## Metabolites detected by GC/MS in healthy human scalp skin biopsies

Small punch biopsies of scalp skin were taken from healthy postmenopausal women who served as controls in a study of frontal fibrosing alopecia. That disease is a scarring hair loss in which a lymphocytic infiltrate destroys hair follicles around their upper portion and replaces them with fibrous tissue. Protein-free solvent extracts were derivatized and profiled by gas chromatography–mass spectrometry.

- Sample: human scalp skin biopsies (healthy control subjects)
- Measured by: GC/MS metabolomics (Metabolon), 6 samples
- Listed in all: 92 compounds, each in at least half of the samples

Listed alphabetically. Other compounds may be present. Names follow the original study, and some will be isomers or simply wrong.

- 1,2-Propanediol
- 1,5-Anhydroglucitol
- 1,6-Anhydroglucose  seen in 3 of 6
- 13-Methylmyristic acid
- 2-Aminobutyric acid
- 2-Hydroxybutyric acid
- 2-Hydroxyglutaric acid
- 2-Hydroxyisovaleric acid
- 2-Phosphoglyceric acid
- 3-Aminoisobutyric acid
- 3-Hydroxyisobutyric acid
- 3-Hydroxyisovaleric acid
- 3-Methylhistidine  seen in 3 of 6
- 3-Phosphoglyceric acid
- 4-Hydroxybenzoic acid
- Adenine
- Alanine
- alpha-Tocopherol
- Arabinose  seen in 4 of 6
- Arabitol
- Arabonic acid
- Argininosuccinic acid  seen in 5 of 6
- Ascorbic acid
- Asparagine
- Aspartic acid
- Behenic acid
- Benzoic acid
- beta-Alanine
- Cholesterol
- Citric acid
- Cystathionine  seen in 5 of 6
- Cysteine
- Cysteinesulfinic acid  seen in 5 of 6
- Epinephrine
- Erythritol
- Erythronic acid (tentative)
- Ethanolamine
- FA 20:0
- Fructose
- Fructose 6-phosphate
- Fumaric acid
- GABA
- Glucose
- Glyceric acid
- Glycerol
- Glycerol 2-phosphate
- Glycerol 3-phosphate
- Glycine
- Glycylglycine
- Guanine
- Hydroxypyruvic acid  seen in 3 of 6
- Hypotaurine
- Indolelactic acid
- Inositol 1-phosphate
- Isopalmitic acid
- Lactic acid
- Lathosterol  seen in 5 of 6
- Lignoceric acid
- Malic acid
- Maltose
- Maltotriose
- Mannitol
- Mannose
- Methylphosphate
- MG 18:1
- myo-Inositol
- N-Acetylserine
- Ornithine
- Pentadecanoic acid
- Phosphate
- Putrescine
- Pyrophosphate
- Pyruvic acid
- Quinic acid
- Ribitol
- S-Methylcysteine
- Salicylic acid  seen in 5 of 6
- scyllo-Inositol
- Serine
- SM 18:1;O2/18:0
- SM with a 16:0 acyl chain
- Sorbitol
- Squalene
- Succinic acid
- Taurine
- Threonic acid
- Trehalose  seen in 4 of 6
- Uracil
- Urea
- Xanthine
- Xylitol  seen in 5 of 6
- Xylonic acid

The list covers central carbon metabolism (glycolytic intermediates such as 2- and 3-phosphoglyceric acid, lactic, pyruvic, citric, malic and succinic acids), amino acids, urea and ornithine, and many sugars and sugar alcohols. Some compounds may come from outside the body, such as salicylic acid, which is common in cosmetics and hair-care products. The list is unranked, so it shows what was detected, not relative amounts.